# Elongation factor gamma1 (ZEAMMB73_Zm00001d036959), Zea mays

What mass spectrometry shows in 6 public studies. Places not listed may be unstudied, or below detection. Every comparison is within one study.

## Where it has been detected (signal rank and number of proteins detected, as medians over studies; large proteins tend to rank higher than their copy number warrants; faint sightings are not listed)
* root (Zea mays with Herbaspirillum seropedicae)  no. 120 of 1000 (1 study)
* root  no. 220 of 1600 (2 studies, 140 to 310)
* leaf  no. 400 of 1500 (3 studies, 100 to 650)
* embryo  no. 480 of 1700 (1 study)
* callus  no. 700 of 1400 (1 study)

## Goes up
* callus induced in culture from mature zygotic embryos of maize Tuxpeño VS-535 vs mature zygotic embryos of maize Tuxpeño VS-535; callus induced from mature embryo (one month) vs mature embryo: 1.7-fold (n=3)
* leaves of drought-tolerant popcorn inbred line L71 (Zea mays var. everta); water stress vs well-watered: 1.5-fold (n=3)

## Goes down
* mature zygotic embryos of maize Tuxpeño VS-535 vs immature zygotic embryos of maize Tuxpeño VS-535; mature embryo vs immature embryo: 1.7-fold (n=3)